Title: Protein content of mitochondria-enriched fractions from human MDA-MB-231 breast cancer cells (1 to 347 of 2086)

MDA-MB-231 is a highly invasive, triple-negative human breast adenocarcinoma cell line with mesenchymal-like features. Mitochondria were enriched from cultured cells by fractionation and their proteins measured by label-free data-independent mass spectrometry. The enrichment is crude, so proteins from other compartments co-purify alongside mitochondrial ones.

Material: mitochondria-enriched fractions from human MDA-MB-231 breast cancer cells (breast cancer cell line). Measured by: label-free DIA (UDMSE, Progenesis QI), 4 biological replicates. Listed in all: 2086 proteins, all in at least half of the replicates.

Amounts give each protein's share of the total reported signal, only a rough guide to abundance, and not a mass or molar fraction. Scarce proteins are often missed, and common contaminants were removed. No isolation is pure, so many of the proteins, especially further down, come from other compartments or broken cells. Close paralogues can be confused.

- H4C1 — 50000 ppm
- MYH9/CARNS1 — 25000 ppm
- H2AC20/H2AC18/H2AC11/… — 22000 ppm
- EEF1A1/EEF1A1P5 — 22000 ppm
- MDH2 — 22000 ppm
- ATP5F1A — 17000 ppm
- PHB2 — 16000 ppm
- KRT7 — 15000 ppm
- SLC25A6 — 15000 ppm
- ATP5PD — 15000 ppm
- VIM — 14000 ppm
- ATP5PB — 13000 ppm
- GLUD1 — 11000 ppm
- VDAC1 — 11000 ppm
- HSPD1 — 10000 ppm
- ANXA2/ANXA2P2 — 9900 ppm
- STOML2 — 9700 ppm
- HSPE1 — 9200 ppm
- C1QBP — 8700 ppm
- GAPDH — 8000 ppm
- H2BC3/H2BC17 — 7900 ppm
- CAVIN1 — 7600 ppm
- PRDX3 — 7400 ppm
- HSPA9 — 7200 ppm
- KRT18/OTOA — 6900 ppm
- HMGB1/HMGB1P1 — 6100 ppm
- HSP90AB1 — 5600 ppm
- HMGB2 — 5300 ppm
- CANX — 5100 ppm
- H2BC18/H2BC5/H2BC9/… — 5100 ppm
- UQCRC2 — 5100 ppm
- H1-2/H1-3/H1-1/… — 4600 ppm
- PHB1 — 4600 ppm
- HADHB — 4600 ppm
- SHMT2 — 4500 ppm
- HSPA5 — 4400 ppm
- ATP5F1B — 4400 ppm
- SFXN1 — 4300 ppm
- SDHA — 4200 ppm
- RAI14 — 4200 ppm
- PTGES — 4200 ppm
- HMGA1 — 4200 ppm
- UQCRC1 — 4200 ppm
- H1-4 — 4100 ppm
- VDAC2 — 4100 ppm
- MT-CO2 — 4100 ppm
- SEPTIN2 — 4100 ppm
- ECHS1 — 3900 ppm
- LMNB2 — 3800 ppm
- F8 — 3700 ppm
- EEF1G — 3600 ppm
- FLNA — 3600 ppm
- APEX1 — 3600 ppm
- HMGN2 — 3600 ppm
- H2AZ1/H2AZ2 — 3500 ppm
- H3-5 — 3500 ppm
- DNAH5 — 3400 ppm
- SEPTIN9 — 3300 ppm
- DYNC1H1 — 3300 ppm
- RPL23 — 3300 ppm
- LMNB1 — 3300 ppm
- S100A10 — 3200 ppm
- ALDOA — 3200 ppm
- CS — 3200 ppm
- NNT — 3100 ppm
- EEF1B2 — 3100 ppm
- CFL1 — 3100 ppm
- TUBA3E — 3100 ppm
- HSPA8 — 3100 ppm
- SLC25A3 — 2900 ppm
- SERBP1 — 2900 ppm
- HMGB3 — 2900 ppm
- CSE1L — 2800 ppm
- RAB8B — 2800 ppm
- EGLN2 — 2800 ppm
- EEF2 — 2700 ppm
- TUBA1A — 2700 ppm
- SKOR1 — 2700 ppm
- SPANXB1/SPANXA1 — 2600 ppm
- PKM — 2600 ppm
- TEKT5 — 2600 ppm
- MYL6 — 2600 ppm
- HADHA — 2500 ppm
- HSPB1 — 2500 ppm
- PDHB — 2500 ppm
- WIPI2 — 2500 ppm
- SLC25A13 — 2500 ppm
- CLTC — 2500 ppm
- LMNA — 2500 ppm
- ETFA — 2400 ppm
- LRPPRC — 2400 ppm
- CEMIP2 — 2400 ppm
- COBLL1 — 2300 ppm
- FAM162A — 2300 ppm
- KPNB1 — 2200 ppm
- MYOF — 2100 ppm
- MYH14 — 2100 ppm
- TUFM — 2100 ppm
- HYDIN — 2100 ppm
- HSP90B1 — 2100 ppm
- MRPL38 — 2000 ppm
- CALR — 2000 ppm
- KTN1 — 2000 ppm
- BANF1/TEX30 — 1900 ppm
- NIBAN2 — 1900 ppm
- EEF1A2 — 1900 ppm
- CKAP4 — 1900 ppm
- HSD17B10 — 1900 ppm
- TPM4 — 1900 ppm
- TMOD3 — 1900 ppm
- BLTP3A — 1900 ppm
- DLST — 1900 ppm
- PLEC — 1800 ppm
- VAPB — 1800 ppm
- ACTC1/ACTA2/ACTG2/… — 1800 ppm
- H1-0 — 1800 ppm
- BRWD1 — 1800 ppm
- TOMM70 — 1700 ppm
- ATP1A3 — 1700 ppm
- MYH8 — 1700 ppm, seen in 2 of 4
- METTL14 — 1700 ppm
- CCT7 — 1700 ppm
- RBMXL1 — 1700 ppm
- B2M — 1700 ppm
- MACROH2A1 — 1700 ppm
- FASN — 1700 ppm
- ACAT1 — 1700 ppm
- THSD7A — 1700 ppm
- ACO2 — 1600 ppm
- FLNB — 1600 ppm
- DST — 1600 ppm
- SPTAN1 — 1600 ppm
- RPL36AL — 1600 ppm
- RPL6 — 1600 ppm
- KRT8 — 1500 ppm
- MSN/ADAMTS20 — 1500 ppm
- POTEJ/POTEI/POTEB3 — 1500 ppm
- ESYT1 — 1500 ppm
- SEPTIN7 — 1500 ppm
- DEK — 1500 ppm
- HNRNPK — 1500 ppm
- DMD — 1500 ppm
- DLAT — 1500 ppm
- TOP1 — 1400 ppm
- DNAH10 — 1400 ppm
- SUPT6H — 1400 ppm
- RPS27A — 1400 ppm
- HK1 — 1400 ppm
- MYH10 — 1400 ppm
- NDUFS1 — 1400 ppm
- ALMS1 — 1400 ppm
- SPTBN1/SCPEP1 — 1400 ppm
- RPS27 — 1400 ppm
- FRYL — 1300 ppm
- TNNI3K — 1300 ppm
- RPL7 — 1300 ppm
- ITPRID2 — 1300 ppm
- SSBP1 — 1300 ppm
- CEFIP — 1300 ppm
- RPL12 — 1300 ppm
- SLC25A5 — 1300 ppm
- TSPO — 1300 ppm
- MYH16 — 1200 ppm
- RPLP0P6 — 1200 ppm
- ECH1 — 1200 ppm
- SRSF7 — 1200 ppm
- HADH — 1200 ppm
- SDHB — 1200 ppm
- KRT19 — 1200 ppm
- ITGB1 — 1200 ppm
- MYL1 — 1200 ppm
- FSIP1 — 1200 ppm
- P4HB — 1200 ppm
- CAPN2 — 1100 ppm, seen in 3 of 4
- NDUFAF2 — 1100 ppm
- ACADM — 1100 ppm
- PARP1 — 1100 ppm
- LRRC59 — 1100 ppm
- RAB7A — 1100 ppm
- TTLL4 — 1100 ppm
- UQCRB — 1100 ppm
- MYO3A — 1100 ppm
- TOMM22 — 1100 ppm
- SRP72 — 1100 ppm
- RAN — 1000 ppm
- COX4I1 — 1000 ppm
- STON1 — 1000 ppm
- MYO1C — 1000 ppm
- PPP1CC/PPP1CA/PPP1CB — 1000 ppm
- ATL3 — 1000 ppm
- SACS — 1000 ppm
- RANBP2 — 1000 ppm
- SMC4 — 990 ppm
- COL6A5 — 980 ppm
- TUBB/TUBB1 — 960 ppm
- PPIB — 950 ppm
- CTNNA1 — 940 ppm
- YLPM1 — 930 ppm
- TUBA3D/TUBA3C — 920 ppm
- LETM1 — 920 ppm
- UTRN — 910 ppm
- RPN1 — 900 ppm
- AP2B1 — 900 ppm
- XRCC6 — 900 ppm
- TRAPPC11 — 880 ppm
- L1TD1 — 880 ppm
- UQCRQ — 880 ppm
- HSPA1A/HSPA1B — 870 ppm
- SF3A3 — 860 ppm
- RPL3/RPL3L — 860 ppm
- RPL28 — 860 ppm
- CYCS — 850 ppm
- ZNF644 — 850 ppm
- NDUFA5 — 840 ppm
- PTGR3 — 840 ppm
- EIF3G — 840 ppm
- GRPEL1 — 830 ppm
- MYL12B/MYL12A — 830 ppm
- HMCN2 — 830 ppm
- VAPA — 830 ppm
- SCYL1 — 830 ppm
- SERPINH1 — 830 ppm
- U2SURP — 820 ppm
- HNRNPU — 820 ppm
- MARCKS — 810 ppm
- TMPO — 810 ppm
- TICRR — 810 ppm
- IBTK — 810 ppm
- PLIN3 — 810 ppm
- H1-5 — 800 ppm
- COL6A3 — 800 ppm
- IARS2 — 800 ppm
- ACSL3 — 790 ppm
- ZSWIM8 — 790 ppm
- WWC2 — 790 ppm
- NEFH — 780 ppm
- ACTN1 — 770 ppm
- SUCLG2 — 760 ppm
- RPS6KA6 — 760 ppm
- RPN2 — 760 ppm
- RPS20 — 760 ppm
- MCTP2 — 750 ppm
- TG — 750 ppm
- SYDE2 — 750 ppm
- RPS2 — 740 ppm
- SEPTIN11 — 740 ppm
- MAP1B — 740 ppm
- ICAM5 — 730 ppm
- PDIA3 — 730 ppm
- DNAH3 — 730 ppm
- RHOT2 — 720 ppm
- GLUD2 — 720 ppm
- RPS11 — 710 ppm
- TLN1 — 710 ppm
- MEFV — 710 ppm
- IMMT — 710 ppm
- SQOR — 710 ppm
- CCDC88A — 710 ppm
- MRPL37 — 710 ppm
- NDUFS3 — 710 ppm
- IDH3A — 710 ppm
- NOL10 — 700 ppm
- IQGAP1 — 700 ppm
- TKT — 700 ppm
- SLC2A1 — 690 ppm
- MTHFD1 — 690 ppm
- FAT4 — 690 ppm
- UACA — 690 ppm
- WEE1 — 690 ppm
- ARAP1 — 680 ppm
- TRPM6 — 680 ppm
- HMGA2 — 670 ppm
- ACTN4 — 670 ppm
- RPL7A — 670 ppm
- BRI3BP — 660 ppm
- CORO1C — 660 ppm
- DEGS1 — 660 ppm
- H2BK1 — 660 ppm
- SH3TC2 — 660 ppm
- DNAH17 — 650 ppm
- SLC25A24 — 650 ppm
- CAV1/CAV3 — 650 ppm
- SYT16 — 650 ppm
- PDIA6 — 650 ppm
- TMED3 — 640 ppm
- TPI1 — 640 ppm
- NDUFV1 — 640 ppm
- NHERF1 — 640 ppm
- SLC25A4 — 640 ppm
- SPTA1 — 640 ppm
- SFXN3 — 640 ppm
- YWHAG — 630 ppm
- EIF4A1 — 630 ppm
- CAPRIN1 — 610 ppm
- ATP5F1C — 610 ppm
- COX5B — 610 ppm
- NBPF3 — 610 ppm
- NAV1 — 610 ppm
- DHX9 — 610 ppm
- RPLP1 — 600 ppm, seen in 3 of 4
- EIF5AL1 — 590 ppm
- FH — 590 ppm
- ASH1L — 590 ppm
- TJP2 — 580 ppm
- TRAP1 — 570 ppm
- PRKDC — 570 ppm
- ADGRE5 — 570 ppm
- CEP250 — 570 ppm
- RPS3A — 570 ppm
- ATP5PO — 570 ppm
- DES — 560 ppm
- MYO9A — 560 ppm
- EDC4 — 540 ppm
- LDHA — 540 ppm
- KALRN — 540 ppm
- AGR2 — 540 ppm
- SMG8 — 540 ppm
- NOP56 — 540 ppm
- UIMC1 — 540 ppm
- AK4 — 540 ppm
- MRPS30 — 540 ppm
- CYC1 — 530 ppm
- ACADVL — 530 ppm
- ELAPOR1 — 530 ppm
- NPM1 — 520 ppm
- ESAM — 510 ppm
- ACACB — 510 ppm
- CHD2 — 510 ppm
- ATP1A1 — 510 ppm
- MYOM3 — 500 ppm
- CACNA2D1 — 500 ppm
- TENM2 — 500 ppm
- RCC2 — 490 ppm
- RPL13 — 490 ppm
- TBR1 — 490 ppm
- NUP210 — 480 ppm
- ALDH6A1 — 480 ppm
- SRPRB — 480 ppm
- RYR3 — 470 ppm
- HERC1 — 470 ppm
- ANPEP — 470 ppm
- EHD2 — 470 ppm
- NDUFAB1 — 470 ppm
- DAP3 — 470 ppm
- TOGARAM1 — 460 ppm
- RPLP0 — 460 ppm
- OPA1 — 460 ppm

Vimentin ranks among the most abundant proteins, consistent with the mesenchymal character of this line. Core histones H4 and H2A are at the very top, and linker histones H1.2 and H1.4 are also abundant, indicating marked chromatin carryover into the fraction. Mitochondrial components such as MDH2, ATP synthase subunits, prohibitins and the mitochondrially encoded MT-CO2 are well represented.